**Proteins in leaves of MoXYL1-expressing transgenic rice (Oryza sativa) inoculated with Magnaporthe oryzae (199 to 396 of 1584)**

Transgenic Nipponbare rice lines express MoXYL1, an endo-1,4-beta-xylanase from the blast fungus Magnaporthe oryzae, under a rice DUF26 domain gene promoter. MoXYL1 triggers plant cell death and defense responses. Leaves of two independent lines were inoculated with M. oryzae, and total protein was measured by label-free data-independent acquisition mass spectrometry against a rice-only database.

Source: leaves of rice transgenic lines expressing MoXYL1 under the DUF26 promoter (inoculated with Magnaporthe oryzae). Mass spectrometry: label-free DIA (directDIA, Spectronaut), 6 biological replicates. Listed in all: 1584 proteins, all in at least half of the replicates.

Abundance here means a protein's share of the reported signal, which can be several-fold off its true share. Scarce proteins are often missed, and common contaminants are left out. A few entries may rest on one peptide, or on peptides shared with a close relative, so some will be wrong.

Rank	Gene	Protein	Share (ppm)	Detected in
199	LOC_Os10g36760	Os10g0511400 protein	820	6/6
200	SAM1	S-adenosylmethionine synthase 1	810	6/6
201	RPS26	Small ribosomal subunit protein eS26	810	6/6
202	Cht8	Chitinase 8	800	6/6
203	SODCC2	Superoxide dismutase [Cu-Zn] 2	800	6/6
204	TBP1	26S proteasome regulatory subunit 6A homolog	800	6/6
205	LOC_Os11g24450	2-oxoglutarate/malate translocator (Clone OMT103), mitochondrial membrane-proso millet	790	6/6
206	CYL1	Cyclase-like protein 1	790	6/6
207	LOC_Os10g17280	ATP synthase subunit gamma, mitochondrial	780	6/6
208	APX1	L-ascorbate peroxidase 1, cytosolic	780	6/6
209	LOC_Os10g01134	Os10g0101200 protein	770	6/6
210	Os03g0700700	Probable linoleate 9S-lipoxygenase 4	760	6/6
211	LOC_Os03g04220	glutathione transferase	760	6/6
212	GRC2	Glutathione reductase, cytosolic	750	6/6
213	LOC_Os12g36880	Os12g0555500 protein	750	6/6
214	MSRB5	Peptide methionine sulfoxide reductase B5	750	6/6
215	ISPG	4-hydroxy-3-methylbut-2-en-1-yl diphosphate synthase (ferredoxin), chloroplastic	730	6/6
216	MSRA4	Peptide methionine sulfoxide reductase A4, chloroplastic	730	6/6
217	LOC_Os03g20100	Small ribosomal subunit protein bS1c	730	6/6
218	Os10g0415600	Acylamino-acid-releasing enzyme 1	720	6/6
219	LOC_Os03g06230	Expressed protein	720	6/6
220	ACT7	Actin-7	710	6/6
221	HDH	Histidinol dehydrogenase, chloroplastic	710	6/6
222	Os11g0484000	Probable bifunctional methylthioribulose-1-phosphate dehydratase/enolase-phosphatase E1	700	6/6
223	GDH1	Glutamate dehydrogenase 1, mitochondrial	700	6/6
224	Os06g0152100	Profilin LP04	700	6/6
225	RPS20	Small ribosomal subunit protein uS10	690	6/6
226	Os07g0614500	Elongation factor 1-delta 1	690	6/6
227	LOC_Os12g36850	Os12g0555200 protein	690	6/6
228	LOC_Os12g01530	Ferritin	690	6/6
229	LAC19	Laccase-19	680	5/6
230	CM-LOX2	Probable lipoxygenase 8, chloroplastic	680	6/6
231	LOC_Os12g23180	Os12g0420200 protein	670	6/6
232	ILL1	IAA-amino acid hydrolase ILR1-like 1	670	6/6
233	LOC_Os03g21990	Os03g0339100 protein	670	6/6
234	LOC_Os03g15050	phosphoenolpyruvate carboxykinase (ATP)	670	6/6
235	MS	Malate synthase	670	6/6
236	LOC_Os03g63410	Elongation factor Tu	660	6/6
237	RPS4	Small ribosomal subunit protein eS4	660	6/6
238	Os01g0723600	Ribose-phosphate pyrophosphokinase 3, chloroplastic	660	3/6
239	LTP2-A	Non-specific lipid-transfer protein 2A	660	6/6
240	CARB	Carbamoyl phosphate synthase arginine-specific large chain, chloroplastic	660	6/6
241	Os03g0790900	Probable aldehyde oxidase 2	650	6/6
242	SPS1	Probable sucrose-phosphate synthase 1	650	6/6
243	LOC_Os12g21798	Small ribosomal subunit protein eS1	650	6/6
244	PAA1	Proteasome subunit alpha type-6	650	6/6
245	LOC_Os11g03730	non-reducing end alpha-L-arabinofuranosidase	650	6/6
246	UAM1	UDP-arabinopyranose mutase 1	650	6/6
247	GME-1	GDP-mannose 3,5-epimerase 1	650	6/6
248	ACC2	Acetyl-CoA carboxylase 2	650	6/6
249	PDIL1-1	Protein disulfide isomerase-like 1-1	650	6/6
250	TRXM	Thioredoxin M5, chloroplastic	640	6/6
251	Os03g0406200	Elongation factor 1-delta 2	640	6/6
252	RPT1A/RPT1B	26S proteasome regulatory subunit 7A	630	6/6
253	PIP1-1	Aquaporin PIP1-1	630	6/6
254	Os07g0195400	Phosphoacetylglucosamine mutase	630	6/6
255	PDX11	Probable pyridoxal 5'-phosphate synthase subunit PDX1.1	620	6/6
256	Os05g0401100	UPF0603 protein Os05g0401100, chloroplastic	620	6/6
257	LOC_Os03g16950	33 kDa secretory protein, putative, expressed	620	6/6
258	LOC_Os11g31540	BRASSINOSTEROID INSENSITIVE 1-associated receptor kinase 1, putative, expressed	620	6/6
259	PPT1	Phosphoenolpyruvate/phosphate translocator 1, chloroplastic	610	6/6
260	Os01g0681900	Glutamate synthase 1 [NADH], chloroplastic	610	6/6
261	Os08g0231400	Germin-like protein 8-12	610	6/6
262	LOC_Os03g46070	p21 protein, putative, expressed	610	6/6
263	LOC_Os10g23120	NAD(P)H-hydrate epimerase	610	6/6
264	LOC_Os03g27260	40S ribosomal protein S6	600	6/6
265	RPL11	Large ribosomal subunit protein uL5	600	6/6
266	RPN2	Dolichyl-diphosphooligosaccharide--protein glycosyltransferase subunit 2	600	6/6
267	CHS1	Chalcone synthase 1	600	6/6
268	MDAR5	Monodehydroascorbate reductase 5, chlorplastic	590	6/6
269	CBP31	Serine carboxypeptidase-like	590	6/6
270	LOC_Os03g46770	Retrotransposon protein, putative, Ty1-copia subclass, expressed	590	6/6
271	LOC_Os10g22520	Cellulase containing protein, expressed	590	6/6
272	Os04g0670200	Oryzain beta chain	580	6/6
273	LOC_Os11g01510	E1 ubiquitin-activating enzyme	580	6/6
274	LOC_Os12g12560	NADP-dependent oxidoreductase P2, putative, expressed	580	6/6
275	LOC_Os03g55280	aspartate-semialdehyde dehydrogenase	580	6/6
276	PIP2-6	Probable aquaporin PIP2-6	580	6/6
277	RCS3	Cysteine synthase	580	6/6
278	LOC_Os11g05050	Stem-specific protein TSJT1, putative, expressed	570	6/6
279	CRO1	Calreticulin	570	6/6
280	COPT5.1	Copper transporter 5.1	560	6/6
281	LOC_Os11g24560	Protein transport protein SEC23	560	6/6
282	PRP19	Pre-mRNA-processing factor 19	560	6/6
283	HXK5	Hexokinase-5	560	6/6
284	THI1	Thiamine thiazole synthase, chloroplastic	550	6/6
285	Os08g0205900	Probable gamma-aminobutyrate transaminase 3, mitochondrial	550	6/6
286	LOC_Os03g51080	Glutamate decarboxylase	550	6/6
287	Os05g0557000	Large ribosomal subunit protein eL43y	550	6/6
288	AGD2	Probable LL-diaminopimelate aminotransferase, chloroplastic	550	6/6
289	LFNR1	Ferredoxin--NADP reductase, leaf isozyme 1, chloroplastic	550	6/6
290	PAE1	Proteasome subunit alpha type-5	550	6/6
291	LOC_Os03g03020	Large ribosomal subunit protein uL11c	550	6/6
292	RAF1	Rubisco accumulation factor 1, chloroplastic	550	6/6
293	OST48	Dolichyl-diphosphooligosaccharide--protein glycosyltransferase 48 kDa subunit	540	6/6
294	BADH2	Betaine aldehyde dehydrogenase 2	540	6/6
295	ABCG41	ABC transporter G family member 41	540	6/6
296	Os06g0731800	Clathrin light chain 2	540	3/6
297	LOC_Os03g21940	Ribosomal protein L19	540	6/6
298	LOC_Os10g31780	NAD dependent epimerase/dehydratase family protein, expressed	540	6/6
299	SPP2	Sucrose-phosphatase 2	540	6/6
300	OEP24	Outer envelope pore protein 24, chloroplastic	540	6/6
301	PAG1	Proteasome subunit alpha type-3	530	6/6
302	LOC_Os10g36780	Prolyl carboxypeptidase like protein, putative, expressed	530	6/6
303	Os07g0662500	Elongation factor 1-beta	530	6/6
304	VDAC5	Mitochondrial outer membrane protein porin 5	530	6/6
305	HEMC	Porphobilinogen deaminase, chloroplastic	530	6/6
306	LOC_Os12g03470	non-reducing end alpha-L-arabinofuranosidase	530	6/6
307	LOC_Os11g31530	BRASSINOSTEROID INSENSITIVE 1-associated receptor kinase 1, putative	530	6/6
308	SBE1	1,4-alpha-glucan-branching enzyme, chloroplastic/amyloplastic	520	6/6
309	GABA-T	Probable gamma-aminobutyrate transaminase 4	520	6/6
310	LOC_Os12g07220	Expressed protein	520	6/6
311	GEP	Probable glutamyl endopeptidase, chloroplastic	520	6/6
312	RPL9	Large ribosomal subunit protein uL6	520	6/6
313	OPR4	Putative 12-oxophytodienoate reductase 4	520	6/6
314	OSL2	Gamma-aminobutyrate transaminase 1, mitochondrial	510	6/6
315	RPN10	26S proteasome non-ATPase regulatory subunit 4 homolog	510	6/6
316	Os03g0733400	Zinc finger BED domain-containing protein RICESLEEPER 2	510	6/6
317	CPX	Oxygen-dependent coproporphyrinogen-III oxidase, chloroplastic	510	6/6
318	RINO1	Inositol-3-phosphate synthase 1	510	6/6
319	LOC_Os10g35030	IAP100, putative, expressed	510	6/6
320	URH1	Probable uridine nucleosidase 1	510	6/6
321	LOC_Os11g48110	Phenylalanine ammonia-lyase	500	6/6
322	CIN1	Beta-fructofuranosidase, insoluble isoenzyme 1	500	6/6
323	GLO5	Glycolate oxidase 5	500	6/6
324	LOC_Os12g01520	E1 ubiquitin-activating enzyme	500	6/6
325	LOC_Os03g58050	40S ribosomal protein S18, putative, expressed	500	6/6
326	LOC_Os11g07670	Dirigent protein	490	6/6
327	LOC_Os11g33190	F-box domain containing protein, expressed	490	4/6
328	MST4	Sugar transport protein MST4	490	6/6
329	PBD1	Proteasome subunit beta type-2	490	6/6
330	PIP2-1	Probable aquaporin PIP2-1	490	6/6
331	BGLU7	Beta-glucosidase 7	490	3/6
332	GDH2	Glutamate dehydrogenase 2, mitochondrial	490	6/6
333	HGO	Homogentisate 1,2-dioxygenase	490	6/6
334	TRXH	Thioredoxin H1	490	6/6
335	LOC_Os12g22030	Serine hydroxymethyltransferase	490	6/6
336	CAD1	Probable cinnamyl alcohol dehydrogenase 1	480	6/6
337	LOC_Os12g28270	Amidohydrolase family protein, expressed	480	6/6
338	Os06g0701400	Large ribosomal subunit protein P3	480	3/6
339	Os06g0196300	Peroxiredoxin Q, chloroplastic	480	6/6
340	LOC_Os03g29460	60S ribosomal protein L27a-3, putative, expressed	480	6/6
341	CYP76M7	Ent-cassadiene C11-alpha-hydroxylase 1	480	6/6
342	GRXC6	Glutaredoxin-C6	470	6/6
343	SPS4	Probable sucrose-phosphate synthase 4	470	6/6
344	Os03g0610800	Serpin-ZXB	470	6/6
345	MSRB3	Peptide methionine sulfoxide reductase B3, chloroplastic	470	6/6
346	LOC_Os10g28120	Chitinase 1, putative, expressed	470	6/6
347	Os12g0624000	5-methyltetrahydropteroyltriglutamate--homocysteine methyltransferase 2	470	6/6
348	DHAR1	Probable glutathione S-transferase DHAR1, cytosolic	470	6/6
349	LOC_Os10g10244	Alanine--tRNA ligase	470	6/6
350	DAHPS2	Phospho-2-dehydro-3-deoxyheptonate aldolase 2, chloroplastic	470	6/6
351	LOC_Os03g04750	60S ribosomal protein L21, putative, expressed	470	6/6
352	ACLA-2	ATP-citrate synthase alpha chain protein 2	460	6/6
353	LOC_Os12g42550	Methyl-CpG binding domain containing protein, expressed	460	6/6
354	Cht2	Chitinase 2	460	6/6
355	LOC_Os12g38150	Os12g0569300 protein	460	6/6
356	LOC_Os03g25140	peptidylprolyl isomerase	460	5/6
357	LOC_Os11g48080	pyridoxal 5'-phosphate synthase (glutamine hydrolyzing)	460	6/6
358	LOC_Os03g16960	33 kDa secretory protein, putative, expressed	460	6/6
359	ZEP	Zeaxanthin epoxidase, chloroplastic	460	6/6
360	Os06g0143900	Coatomer subunit beta'-1	460	6/6
361	LOC_Os03g09230	Os03g0192600 protein	450	6/6
362	LOC_Os12g08830	Os12g0190200 protein	450	6/6
363	Os03g0784700	Ferredoxin--NADP reductase, root isozyme, chloroplastic	450	6/6
364	MCCA	Methylcrotonoyl-CoA carboxylase subunit alpha, mitochondrial	450	6/6
365	LOC_Os12g36194	Nucleoside diphosphate kinase	450	6/6
366	Os06g0486800	Formate dehydrogenase 1, mitochondrial	450	6/6
367	LOC_Os11g42500	Dirigent protein	450	6/6
368	LOC_Os03g18510	Eukaryotic translation initiation factor 2 alpha subunit family protein, expressed	450	6/6
369	LOC_Os03g14990	Chorismate synthase	440	6/6
370	LAC24	Laccase-24	430	6/6
371	AIP1/AIP2	DEAD-box ATP-dependent RNA helicase 56	430	6/6
372	LOC_Os03g55150	Eukaryotic translation initiation factor 5A	430	6/6
373	TUBB1	Tubulin beta-1 chain	430	6/6
374	RCS1	Cysteine synthase	430	6/6
375	PRXIIF	Peroxiredoxin-2F, mitochondrial	430	6/6
376	LOC_Os12g16220	Isoflavone reductase, putative, expressed	430	6/6
377	RCCR1	Red chlorophyll catabolite reductase 1, chloroplastic	420	6/6
378	LOC_Os12g13390	Aspartyl aminopeptidase, putative, expressed	420	6/6
379	OPR7	12-oxophytodienoate reductase 7	420	6/6
380	LOC_Os03g34040	Ribosomal protein S5 containing protein, expressed	420	6/6
381	LOC_Os03g21560	Os03g0333400 protein	420	6/6
382	G6PGH2	6-phosphogluconate dehydrogenase, decarboxylating 2, chloroplastic	420	6/6
383	LOC_Os12g07110	4-coumarate--CoA ligase	420	6/6
384	PPDK1	Pyruvate, phosphate dikinase 1, chloroplastic	420	6/6
385	4CL4	4-coumarate--CoA ligase 4	420	6/6
386	LOC_Os03g52690	CBS domain containing protein, expressed	410	6/6
387	RPS19A	Small ribosomal subunit protein eS19	410	6/6
388	CBP1	Serine carboxypeptidase 1	410	6/6
389	LOC_Os03g07570	alanine--glyoxylate transaminase	410	6/6
390	LOC_Os03g01190	Probable quinone oxidoreductase	410	6/6
391	YCHF1	Obg-like ATPase 1	410	6/6
392	VDAC1	Mitochondrial outer membrane protein porin 1	410	6/6
393	LOC_Os11g29190	Small ribosomal subunit protein uS7c	410	6/6
394	PETs	Polyprotein of EF-Ts, chloroplastic	410	6/6
395	CATC	Catalase isozyme C	410	6/6
396	Os04g0339400	Probable aldo-keto reductase 3	410	6/6